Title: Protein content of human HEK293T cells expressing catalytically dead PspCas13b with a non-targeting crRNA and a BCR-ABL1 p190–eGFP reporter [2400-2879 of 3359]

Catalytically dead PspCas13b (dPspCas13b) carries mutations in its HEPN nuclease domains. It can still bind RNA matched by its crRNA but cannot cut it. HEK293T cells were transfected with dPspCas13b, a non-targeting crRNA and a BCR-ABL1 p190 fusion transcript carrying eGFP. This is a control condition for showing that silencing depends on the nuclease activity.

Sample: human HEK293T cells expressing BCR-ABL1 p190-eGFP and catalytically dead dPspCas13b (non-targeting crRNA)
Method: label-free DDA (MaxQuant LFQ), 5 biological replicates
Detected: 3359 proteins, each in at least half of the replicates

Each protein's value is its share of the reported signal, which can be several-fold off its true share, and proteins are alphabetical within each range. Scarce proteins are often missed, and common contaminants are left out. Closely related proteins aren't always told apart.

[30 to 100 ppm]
gene	name
AAK1	AP2-associated protein kinase 1
AARS2	Alanine--tRNA ligase, mitochondrial
AASS	Alpha-aminoadipic semialdehyde synthase, mitochondrial
AATF	Protein AATF
ACAA1	3-ketoacyl-CoA thiolase, peroxisomal
ACTR10	Actin-related protein 10
ADNP	Activity-dependent neuroprotector homeobox protein
ADPGK	ADP-dependent glucokinase
ADPRS	ADP-ribosylhydrolase ARH3
AFDN	Afadin
AKAP12	A-kinase anchor protein 12
ALCAM	CD166 antigen
ALDH16A1	Aldehyde dehydrogenase family 16 member A1
ALDH1L2	Mitochondrial 10-formyltetrahydrofolate dehydrogenase
ALG8	Dolichyl pyrophosphate Glc1Man9GlcNAc2 alpha-1,3-glucosyltransferase
ANKLE2	Ankyrin repeat and LEM domain-containing protein 2
AP3S1	AP-3 complex subunit sigma-1
APIP	Methylthioribulose-1-phosphate dehydratase
ARFIP1	Arfaptin-1
ARHGAP1	Rho GTPase-activating protein 1
ARHGAP17	Rho GTPase-activating protein 17
ARHGEF2	Rho guanine nucleotide exchange factor 2
ARID1A	AT-rich interactive domain-containing protein 1A
ARRB2	Beta-arrestin-2
AS3MT	Arsenite methyltransferase
ASH2L	Set1/Ash2 histone methyltransferase complex subunit ASH2
ATAD1	Outer mitochondrial transmembrane helix translocase
ATG4B	Cysteine protease ATG4B
ATOX1	Copper transport protein ATOX1
ATP6V0A1	V-type proton ATPase 116 kDa subunit a 1
ATP6V1C1	V-type proton ATPase subunit C 1
ATP6V1D	V-type proton ATPase subunit D
ATP6V1H	V-type proton ATPase subunit H
BANF1	Barrier-to-autointegration factor
BCKDHB	2-oxoisovalerate dehydrogenase subunit beta, mitochondrial
BDH2	Dehydrogenase/reductase SDR family member 6
BPNT2	Golgi-resident adenosine 3',5'-bisphosphate 3'-phosphatase
C9orf78	Splicing factor C9orf78
CAST	Calpastatin
CCDC134	Coiled-coil domain-containing protein 134
CCDC97	Coiled-coil domain-containing protein 97
CCNB2	G2/mitotic-specific cyclin-B2
CCNK	Cyclin-K
CCNT1	Cyclin-T1
CD276	CD276 antigen
CD2AP	CD2-associated protein
CD59	CD59 glycoprotein
CDC16	Cell division cycle protein 16 homolog
CDC45	Cell division control protein 45 homolog
CDK6	Cyclin-dependent kinase 6
CDK9	Cyclin-dependent kinase 9
CETN2	Centrin-2
CHID1	Chitinase domain-containing protein 1
CHMP2A	Charged multivesicular body protein 2a
CNOT11	CCR4-NOT transcription complex subunit 11
CNOT3	CCR4-NOT transcription complex subunit 3
COMMD2	COMM domain-containing protein 2
CRNKL1	Crooked neck-like protein 1
CTSA	Lysosomal protective protein
CUL2	Cullin-2
CWC22	Pre-mRNA-splicing factor CWC22 homolog
DCTN6	Dynactin subunit 6
DCTPP1	dCTP pyrophosphatase 1
DDX49	Probable ATP-dependent RNA helicase DDX49
DECR1	2,4-dienoyl-CoA reductase [(3E)-enoyl-CoA-producing], mitochondrial
DHPS	Deoxyhypusine synthase
DHX29	ATP-dependent RNA helicase DHX29
DHX38	Pre-mRNA-splicing factor ATP-dependent RNA helicase PRP16
DHX40	Probable ATP-dependent RNA helicase DHX40
DIABLO	Diablo IAP-binding mitochondrial protein
DLGAP5	Disks large-associated protein 5
DNAAF10	Dynein axonemal assembly factor 10
DNAJB12	DnaJ homolog subfamily B member 12
DNAJC11	DnaJ homolog subfamily C member 11
DPF2	Zinc finger protein ubi-d4
DYNLT1	Dynein light chain Tctex-type 1
ECT2	Protein ECT2
EHD4	EH domain-containing protein 4
EIF2B3	Translation initiation factor eIF2B subunit gamma
EIF4E2	Eukaryotic translation initiation factor 4E type 2
EIF4G3	Eukaryotic translation initiation factor 4 gamma 3
ELP3	Elongator complex protein 3
EMC6	ER membrane protein complex subunit 6
EPS15L1	Epidermal growth factor receptor substrate 15-like 1
ESF1	ESF1 homolog
ESYT2	Extended synaptotagmin-2
FAHD1	Oxaloacetate tautomerase FAHD1, mitochondrial
FAM3C	Protein FAM3C
FASTKD2	FAST kinase domain-containing protein 2, mitochondrial
FBXW11	F-box/WD repeat-containing protein 11
FDX1	Adrenodoxin, mitochondrial
FECH	Ferrochelatase, mitochondrial
FOCAD	Focadhesin
GAK	Cyclin-G-associated kinase
GBF1	Golgi-specific brefeldin A-resistance guanine nucleotide exchange factor 1
GCAT	2-amino-3-ketobutyrate coenzyme A ligase, mitochondrial
GCFC2	Intron Large complex component GCFC2
GHITM	Growth hormone-inducible transmembrane protein
GINS1	DNA replication complex GINS protein PSF1
GLDC	Glycine dehydrogenase (decarboxylating), mitochondrial
GLG1	Golgi apparatus protein 1
GLYR1	Cytokine-like nuclear factor N-PAC
GMPPA	Mannose-1-phosphate guanylyltransferase regulatory subunit alpha
GMPPB	Mannose-1-phosphate guanylyltransferase catalytic subunit beta
GNE	Bifunctional UDP-N-acetylglucosamine 2-epimerase/N-acetylmannosamine kinase
GNL3L	Guanine nucleotide-binding protein-like 3-like protein
GPHN	Gephyrin
GPT2	Alanine aminotransferase 2
GSK3A	Glycogen synthase kinase-3 alpha
HACL1	2-hydroxyacyl-CoA lyase 1
HAGH	Hydroxyacylglutathione hydrolase, mitochondrial
HGS	Hepatocyte growth factor-regulated tyrosine kinase substrate
HIRIP3	HIRA-interacting protein 3
HLA-B	HLA class I histocompatibility antigen, B alpha chain
HLA-C	HLA class I histocompatibility antigen, C alpha chain
HOOK1	Protein Hook homolog 1
HPF1	Histone PARylation factor 1
INTS13	Integrator complex subunit 13
IRF2BP1	Interferon regulatory factor 2-binding protein 1
KLHDC4	Kelch domain-containing protein 4
KRI1	Protein KRI1 homolog
KRT18	Keratin, type I cytoskeletal 18
LARP7	La-related protein 7
LIMA1	LIM domain and actin-binding protein 1
LRWD1	Leucine-rich repeat and WD repeat-containing protein 1
LSM1	U6 snRNA-associated Sm-like protein LSm1
LYPLA2	Acyl-protein thioesterase 2
LZTFL1	Leucine zipper transcription factor-like protein 1
MAGED1	Melanoma-associated antigen D1
MAK16	Protein MAK16 homolog
MAP1S	Microtubule-associated protein 1S
MAPKAPK3	MAP kinase-activated protein kinase 3
MCAT	Malonyl-CoA-acyl carrier protein transacylase, mitochondrial
MED23	Mediator of RNA polymerase II transcription subunit 23
MEPCE	7SK snRNA methylphosphate capping enzyme
MLF2	Myeloid leukemia factor 2
MNAT1	CDK-activating kinase assembly factor MAT1
MORF4L2	Mortality factor 4-like protein 2
MRM3	rRNA methyltransferase 3, mitochondrial
MRPL1	Large ribosomal subunit protein uL1m
MRPL20	Large ribosomal subunit protein bL20m
MRPL22	Large ribosomal subunit protein uL22m
MRPL32	Large ribosomal subunit protein bL32m
MRPL48	Large ribosomal subunit protein mL48
MRPL53	Large ribosomal subunit protein mL53
MT2A/MT1M/MT1X/…	Metallothionein-2
MTARC1	Mitochondrial amidoxime-reducing component 1
MTMR1	Phosphatidylinositol-3-phosphate phosphatase MTMR1
MVD	Diphosphomevalonate decarboxylase
NCDN	Neurochondrin
NDUFA12	NADH dehydrogenase [ubiquinone] 1 alpha subcomplex subunit 12
NDUFB3	NADH dehydrogenase [ubiquinone] 1 beta subcomplex subunit 3
NDUFS7	NADH dehydrogenase [ubiquinone] iron-sulfur protein 7, mitochondrial
NELFA	Negative elongation factor A
NFS1	Cysteine desulfurase
NGDN	Neuroguidin
NHLRC2	NHL repeat-containing protein 2
NIBAN2	Protein Niban 2
NTHL1	Endonuclease III-like protein 1
NUBP2	Cytosolic Fe-S cluster assembly factor NUBP2
NUDCD1	NudC domain-containing protein 1
NUDT16	U8 snoRNA-decapping enzyme
NUP188	Nucleoporin NUP188
OGA	Protein O-GlcNAcase
OGDH	2-oxoglutarate dehydrogenase complex component E1
OTUD6B	Deubiquitinase OTUD6B
P4HA2	Prolyl 4-hydroxylase subunit alpha-2
PACSIN3	Protein kinase C and casein kinase substrate in neurons protein 3
PAWR	PRKC apoptosis WT1 regulator protein
PAXBP1	PAX3- and PAX7-binding protein 1
PCID2	PCI domain-containing protein 2
PDCD2L	Programmed cell death protein 2-like
PHAX	Phosphorylated adapter RNA export protein
PI4K2A	Phosphatidylinositol 4-kinase type 2-alpha
PI4KB	Phosphatidylinositol 4-kinase beta
PIGK	GPI-anchor transamidase
PIGS	GPI-anchor transamidase component PIGS
PIP4K2C	Phosphatidylinositol 5-phosphate 4-kinase type-2 gamma
PKN1	Serine/threonine-protein kinase N1
PLD3	5'-3' exonuclease PLD3
PLOD3	Multifunctional procollagen lysine hydroxylase and glycosyltransferase LH3
POGLUT3	Protein O-glucosyltransferase 3
POLA1	DNA polymerase alpha catalytic subunit
POLR1A	DNA-directed RNA polymerase I subunit RPA1
POLR1B	DNA-directed RNA polymerase I subunit RPA2
POLR1G	DNA-directed RNA polymerase I subunit RPA34
PPM1B	Protein phosphatase 1B
PPP1R12A	Protein phosphatase 1 regulatory subunit 12A
PPP2R5D	Serine/threonine-protein phosphatase 2A 56 kDa regulatory subunit delta isoform
PPT1	Palmitoyl-protein thioesterase 1
PRC1	Protein regulator of cytokinesis 1
PRKAA2	5'-AMP-activated protein kinase catalytic subunit alpha-2
PRKAG1	5'-AMP-activated protein kinase subunit gamma-1
PRPSAP1	Phosphoribosyl pyrophosphate synthase-associated protein 1
PTBP2	Polypyrimidine tract-binding protein 2
PTBP3	Polypyrimidine tract-binding protein 3
PTP4A2/PTP4A1	Protein tyrosine phosphatase type IVA 2
PURA	Transcriptional activator protein Pur-alpha
QRICH1	Transcriptional regulator QRICH1
QTRT1	Queuine tRNA-ribosyltransferase catalytic subunit 1
RAB18	Ras-related protein Rab-18
RAB3GAP2	Rab3 GTPase-activating protein non-catalytic subunit
RACGAP1	Rac GTPase-activating protein 1
RCC1L	RCC1-like G exchanging factor-like protein
RCN2	Reticulocalbin-2
REPS1	RalBP1-associated Eps domain-containing protein 1
RGPD3/RGPD4	RanBP2-like and GRIP domain-containing protein 3
RHOT2	Mitochondrial Rho GTPase 2
RIMOC1	RAB7A-interacting MON1-CCZ1 complex subunit 1
RIOK1	Serine/threonine-protein kinase RIO1
RNF114	E3 ubiquitin-protein ligase RNF114
RNF138	E3 ubiquitin-protein ligase RNF138
RNF20	E3 ubiquitin-protein ligase BRE1A
RNF40	E3 ubiquitin-protein ligase BRE1B
ROCK1	Rho-associated protein kinase 1
RPRD2	Regulation of nuclear pre-mRNA domain-containing protein 2
RRAS2	Ras-related protein R-Ras2
RRP7A	Ribosomal RNA-processing protein 7 homolog A
RRP8	Ribosomal RNA-processing protein 8
SAP30	Histone deacetylase complex subunit SAP30
SCARB2	Lysosome membrane protein 2
SCCPDH	Saccharopine dehydrogenase-like oxidoreductase
SEC23B	Protein transport protein Sec23B
SEC24C	Protein transport protein Sec24C
SETD3	Actin-histidine N-methyltransferase
SETD7	Histone-lysine N-methyltransferase SETD7
SGPL1	Sphingosine-1-phosphate lyase 1
SLC39A14	Metal cation symporter ZIP14
SLC4A1AP	Kanadaptin
SLC7A6	Y+L amino acid transporter 2
SLX9	Ribosome biogenesis protein SLX9 homolog
SMAD1/SMAD5	Mothers against decapentaplegic homolog 1
SMN1	Survival motor neuron protein
SMYD5	Protein-lysine N-trimethyltransferase SMYD5
SNAP23	Synaptosomal-associated protein 23
SNX1	Sorting nexin-1
SNX27	Sorting nexin-27
SNX9	Sorting nexin-9
SPAG9	C-Jun-amino-terminal kinase-interacting protein 4
SPOUT1	28S rRNA (uridine-N(3))-methyltransferase
SQSTM1	Sequestosome-1
SRC	Proto-oncogene tyrosine-protein kinase Src
SREK1	Splicing regulatory glutamic acid and lysine rich protein 1
SRP19	Signal recognition particle 19 kDa protein
SRSF4	Serine/arginine-rich splicing factor 4
STAM	Signal transducing adapter molecule 1
STAMBP	STAM-binding protein
STX4	Syntaxin-4
STXBP1	Syntaxin-binding protein 1
STXBP2	Syntaxin-binding protein 2
STXBP3	Syntaxin-binding protein 3
SUN2	SUN domain-containing protein 2
SURF6	Surfeit locus protein 6
TAB1	TGF-beta-activated kinase 1 and MAP3K7-binding protein 1
TERF2	Telomeric repeat-binding factor 2
TEX264	Testis-expressed protein 264
THEM6	Protein THEM6
THOC5	THO complex subunit 5
TIA1	TIA1 cytotoxic granule associated RNA binding protein
TJP1	Tight junction protein 1
TNKS1BP1	182 kDa tankyrase-1-binding protein
TP53BP1	TP53-binding protein 1
TRAPPC4	Trafficking protein particle complex subunit 4
TRIM33	E3 ubiquitin-protein ligase TRIM33
TRMT6	tRNA (adenine(58)-N(1))-methyltransferase non-catalytic subunit TRM6
TRMT61A	tRNA (adenine(58)-N(1))-methyltransferase catalytic subunit TRMT61A
TUBGCP2	Gamma-tubulin complex component 2
TXLNG	Gamma-taxilin
UBE4A	Ubiquitin conjugation factor E4 A
UCHL3	Ubiquitin carboxyl-terminal hydrolase isozyme L3
URB2	Unhealthy ribosome biogenesis protein 2 homolog
USP15	Ubiquitin carboxyl-terminal hydrolase 15
VKORC1L1	Vitamin K epoxide reductase complex subunit 1-like protein 1
VPS25	Vacuolar protein-sorting-associated protein 25
VPS45	Vacuolar protein sorting-associated protein 45
WAPL	Wings apart-like protein homolog
WBP2	WW domain-binding protein 2
WDR33	pre-mRNA 3' end processing protein WDR33
WDR48	WD repeat-containing protein 48
XPO6	Exportin-6
YLPM1	YLP motif-containing protein 1
YTHDC1	YTH domain-containing protein 1
YTHDF3	YTH domain-containing family protein 3
ZC3H11A	Zinc finger CCCH domain-containing protein 11A
ZC3HC1	Zinc finger C3HC-type protein 1
ZFR	Zinc finger RNA-binding protein
ZMAT2	Zinc finger matrin-type protein 2
ZNF281	Zinc finger protein 281

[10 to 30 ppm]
symbol	name
ABCB10	ATP-binding cassette sub-family B member 10, mitochondrial
ABCC1	Multidrug resistance-associated protein 1
ABCF3	ATP-binding cassette sub-family F member 3
ACOT9	Acyl-coenzyme A thioesterase 9, mitochondrial
AFG2A	ATPase family gene 2 protein homolog A
AK6	Adenylate kinase isoenzyme 6
AKAP1	A-kinase anchor protein 1, mitochondrial
AKAP8	A-kinase anchor protein 8
AKAP8L	A-kinase anchor protein 8-like
ANAPC1	Anaphase-promoting complex subunit 1
AP1S1	AP-1 complex subunit sigma-1A
ARIH1	E3 ubiquitin-protein ligase ARIH1
ASCC1	Activating signal cointegrator 1 complex subunit 1
ATL2	Atlastin-2
ATP6AP2	Renin receptor
BAIAP2L1	BAR/IMD domain-containing adapter protein 2-like 1
BAX	Apoptosis regulator BAX
BCL2L13	Bcl-2-like protein 13
BRAT1	Integrator complex assembly factor BRAT1
BUD23	18S rRNA (guanine-N(7))-methyltransferase
CAMK1	Calcium/calmodulin-dependent protein kinase type 1
CASP3	Caspase-3
CCS	Copper chaperone for superoxide dismutase
CDC23	Cell division cycle protein 23 homolog
CDIPT	CDP-diacylglycerol--inositol 3-phosphatidyltransferase
CDK12	Cyclin-dependent kinase 12
CHAF1A	Chromatin assembly factor 1 subunit A
CLASP2	CLIP-associating protein 2
CLCC1	Chloride channel CLIC-like protein 1
CLPTM1	Putative lipid scramblase CLPTM1
CNOT2	CCR4-NOT transcription complex subunit 2
COL6A1	Collagen alpha-1(VI) chain
CUSTOS	Protein CUSTOS
CUTC	Copper homeostasis protein cutC homolog
CXADR	Coxsackievirus and adenovirus receptor
DACH1	Dachshund homolog 1
DCK	Deoxycytidine kinase
DHRS4	Dehydrogenase/reductase SDR family member 4
DIDO1	Death-inducer obliterator 1
DVL2	Segment polarity protein dishevelled homolog DVL-2
EARS2	Nondiscriminating glutamyl-tRNA synthetase EARS2, mitochondrial
ECD	Protein ecdysoneless homolog
ECHDC1	Ethylmalonyl-CoA decarboxylase
ECSIT	Evolutionarily conserved signaling intermediate in Toll pathway, mitochondrial
ERCC6L	DNA excision repair protein ERCC-6-like
ERGIC1	Endoplasmic reticulum-Golgi intermediate compartment protein 1
EXOC1	Exocyst complex component 1
EXOC2	Exocyst complex component 2
EXOC4	Exocyst complex component 4
EXOC7	Exocyst complex component 7
EXOC8	Exocyst complex component 8
EYA3	Protein phosphatase EYA3
FBXO7	F-box only protein 7
FDXR	NADPH:adrenodoxin oxidoreductase, mitochondrial
FRA10AC1	Protein FRA10AC1
GABPA	GA-binding protein alpha chain
GCA	Grancalcin
GCDH	Glutaryl-CoA dehydrogenase, mitochondrial
GGA2	ADP-ribosylation factor-binding protein GGA2
GGPS1	Geranylgeranyl pyrophosphate synthase
GNA11	Guanine nucleotide-binding protein subunit alpha-11
GNAI1	Guanine nucleotide-binding protein G(i) subunit alpha-1
GNB1L	Guanine nucleotide-binding protein subunit beta-like protein 1
GPD1L	Glycerol-3-phosphate dehydrogenase 1-like protein
HEXA	Beta-hexosaminidase subunit alpha
HSDL1	Inactive hydroxysteroid dehydrogenase-like protein 1
INA	Alpha-internexin
INTS14	Integrator complex subunit 14
JMJD4	2-oxoglutarate and iron-dependent oxygenase JMJD4
LAMTOR2	Ragulator complex protein LAMTOR2
LCLAT1	Lysocardiolipin acyltransferase 1
LEO1	RNA polymerase-associated protein LEO1
LGALSL	Galectin-related protein
LIMS1/LIMS2	LIM and senescent cell antigen-like-containing domain protein 1
LUC7L	Putative RNA-binding protein Luc7-like 1
LZIC	Protein LZIC
MAVS	Mitochondrial antiviral-signaling protein
MCRIP1	Mapk-regulated corepressor-interacting protein 1
MECR	Enoyl-[acyl-carrier-protein] reductase, mitochondrial
MED20	Mediator of RNA polymerase II transcription subunit 20
MEMO1	Protein MEMO1
MEN1	Menin
mitochondrial	Valine--tRNA ligase
MKRN2	E3 ubiquitin-protein ligase makorin-2
MPHOSPH6	M-phase phosphoprotein 6
MRPL27	Large ribosomal subunit protein bL27m
MRPL49	Large ribosomal subunit protein mL49
MRPL58	Large ribosomal subunit protein mL62
MRRF	Ribosome-recycling factor, mitochondrial
MTCH1	Mitochondrial carrier homolog 1
MYEF2	Myelin expression factor 2
NDUFA7	NADH dehydrogenase [ubiquinone] 1 alpha subcomplex subunit 7
NDUFS5	NADH dehydrogenase [ubiquinone] iron-sulfur protein 5
NECAP2	Adaptin ear-binding coat-associated protein 2
NISCH	Nischarin
NIT1	Deaminated glutathione amidase
NLE1	Notchless protein homolog 1
NME3	Nucleoside diphosphate kinase 3
NQO2	Ribosyldihydronicotinamide dehydrogenase [quinone]
NSA2	Ribosome biogenesis protein NSA2 homolog
NT5C2	Cytosolic purine 5'-nucleotidase
NUB1	NEDD8 ultimate buster 1
NUDT15	Nucleotide triphosphate diphosphatase NUDT15
NXN	Nucleoredoxin
OCRL	Inositol polyphosphate 5-phosphatase OCRL
ODR4	Protein odr-4 homolog
OSBPL11	Oxysterol-binding protein-related protein 11
OSBPL9	Oxysterol-binding protein-related protein 9
OXA1L	Mitochondrial inner membrane protein OXA1L
PAAF1	Proteasomal ATPase-associated factor 1
PANK4	4'-phosphopantetheine phosphatase
PAXX	Protein PAXX
PDK3	[Pyruvate dehydrogenase (acetyl-transferring)] kinase isozyme 3, mitochondrial
PDLIM7	PDZ and LIM domain protein 7
PLK1	Serine/threonine-protein kinase PLK1
POLD3	DNA polymerase delta subunit 3
POLR2L	DNA-directed RNA polymerases I, II, and III subunit RPABC5
POLR3C	DNA-directed RNA polymerase III subunit RPC3
POLR3E	DNA-directed RNA polymerase III subunit RPC5
POLRMT	DNA-directed RNA polymerase, mitochondrial
POU2F1	POU domain, class 2, transcription factor 1
PPIE	Peptidyl-prolyl cis-trans isomerase E
PPP3CA/PPP3CB	Protein phosphatase 3 catalytic subunit alpha
PPWD1	Peptidylprolyl isomerase domain and WD repeat-containing protein 1
PREB	Guanine nucleotide-exchange factor SEC12
PSME3IP1	PSME3-interacting protein
PSME4	Proteasome activator complex subunit 4
PTPRF	Receptor-type tyrosine-protein phosphatase F
RAB5B	Ras-related protein Rab-5B
RAB9A	Ras-related protein Rab-9A
RAD18	E3 ubiquitin-protein ligase RAD18
RBFOX2	RNA binding protein fox-1 homolog 2
RETREG3	Reticulophagy regulator 3
RFC1	Replication factor C subunit 1
RLIG1	RNA ligase 1
RPS6KA1	Ribosomal protein S6 kinase alpha-1
RPS6KB1	Ribosomal protein S6 kinase beta-1
RRAGA/RRAGB	Ras-related GTP-binding protein A
RUFY1	RUN and FYVE domain-containing protein 1
S100A11	Protein S100-A11
SARS2	Serine--tRNA ligase, mitochondrial
SCLY	Selenocysteine lyase
SDCBP	Syntenin-1
SDF4	45 kDa calcium-binding protein
SEC24B	Protein transport protein Sec24B
SENP3	Sentrin-specific protease 3
SH3BGRL	Adapter SH3BGRL
SMAP2	Stromal membrane-associated protein 2
SMARCA1	SWI/SNF-related matrix-associated actin-dependent regulator of chromatin subfamily A member 1
SMARCC2	SWI/SNF complex subunit SMARCC2
SNCA	Alpha-synuclein
SPAG7	Sperm-associated antigen 7
SPC25	Kinetochore protein Spc25
SPTLC2	Serine palmitoyltransferase 2
SQLE	Squalene monooxygenase
STAT3	Signal transducer and activator of transcription 3
STRN4	Striatin-4
TAMM41	Phosphatidate cytidylyltransferase, mitochondrial
TDP2	Tyrosyl-DNA phosphodiesterase 2
TES	Testin
THOC1	THO complex subunit 1
TIMM29	Mitochondrial import inner membrane translocase subunit Tim29
TIMMDC1	Complex I assembly factor TIMMDC1, mitochondrial
TLK2	Serine/threonine-protein kinase tousled-like 2
TOM1	Target of Myb1 membrane trafficking protein
TPM1	Tropomyosin 1
TPRKB	EKC/KEOPS complex subunit TPRKB
TRIM25	E3 ubiquitin/ISG15 ligase TRIM25
TRRAP	Transformation/transcription domain-associated protein
TSR2	Pre-rRNA-processing protein TSR2 homolog
TXNRD2	Thioredoxin reductase 2, mitochondrial
UBAP2	Ubiquitin-associated protein 2
UBE3C	Ubiquitin-protein ligase E3C
UBR5	E3 ubiquitin-protein ligase UBR5
UBR7	Putative E3 ubiquitin-protein ligase UBR7
UBXN4	UBX domain-containing protein 4
UNC119B	Protein unc-119 homolog B
URB1	Nucleolar pre-ribosomal-associated protein 1
VAC14	Protein VAC14 homolog
VIRMA	Protein virilizer homolog
WIZ	Protein Wiz
WRAP53	Telomerase Cajal body protein 1
XAB2	Pre-mRNA-splicing factor SYF1
YTHDC2	3'-5' RNA helicase YTHDC2
YTHDF1	YTH domain-containing family protein 1
ZC3H18	Zinc finger CCCH domain-containing protein 18
ZC3H4	Zinc finger CCCH domain-containing protein 4
ZFPL1	Zinc finger protein-like 1
ZNF280C	Zinc finger protein 280C
ZNF428	Zinc finger protein 428
ZNF598	E3 ubiquitin-protein ligase ZNF598
ZNF638	Zinc finger protein 638